# Elmo1 – Engulfment and cell motility 1, Rattus norvegicus

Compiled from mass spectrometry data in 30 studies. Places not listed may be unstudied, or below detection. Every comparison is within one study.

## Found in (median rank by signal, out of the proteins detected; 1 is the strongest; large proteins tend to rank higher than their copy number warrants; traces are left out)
  thymus; #730 of 3800 (1 study)
  NR8383 cells; #1200 of 6000 (1 study)
  oligodendrocyte precursor cells; #1000 of 3400 (1 study)
  frontal cortex; #1800 of 6700 (1 study)
  lung; #2300 of 7600 (2 studies, 2000 to 2600)
  neurointermediate lobe of pituitary; #2500 of 7400 (2 studies, 1400 to 3500)
  trigeminal ganglion; #2000 of 4800 (1 study)
  heart; #2400 of 6700 (1 study)
  cerebellar white matter; #2100 of 4900 (1 study)
  cerebral cortex; #1900 of 3900 (1 study)
  Sertoli cells; #2200 of 4400 (1 study)
  nucleus accumbens; #2800 of 5900 (2 studies, 2700 to 3000)
  medial amygdala; #2600 of 4500 (1 study)
  submandibular gland; #2700 of 4700 (1 study)
  hippocampus; #3000 of 5600 (5 studies, 950 to 4200)
  right atrium; #3200 of 5700 (1 study)
  medial prefrontal cortex; #2800 of 4500 (1 study)
  left atrium; #3200 of 5600 (1 study)
  heart primordium; #3700 of 7200 (1 study)
  left ventricle; #3200 of 5400 (1 study)
  spinal cord; #3500 of 6700 (2 studies, 2600 to 4500)
  heart left ventricle; #2700 of 3900 (1 study)
  bone marrow mesenchymal stromal cells; #3800 of 7300 (1 study)
  cerebellum molecular layer; #3400 of 5100 (1 study)
  right ventricle; #3500 of 5300 (1 study)
  primitive heart tube; #4500 of 7100 (1 study)

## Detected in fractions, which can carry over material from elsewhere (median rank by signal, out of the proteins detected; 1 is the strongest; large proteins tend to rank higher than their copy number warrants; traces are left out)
  brain, synaptic vesicles; #840 of 3200 (1 study)
  frontal cortex, synaptosomes; #1500 of 6700 (1 study)

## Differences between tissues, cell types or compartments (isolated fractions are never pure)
  Rattus norvegicus brain | synaptic vesicle fraction vs synaptosome fraction | 2.4-fold lower (n=3)
  femoral bone tissue of rats | defect callus with scaffold vs contralateral bone, diabetic rats, 21 days | 1.9-fold lower (n=4)
  Rattus norvegicus | lung vs kidney | 3.8-fold higher (n=4)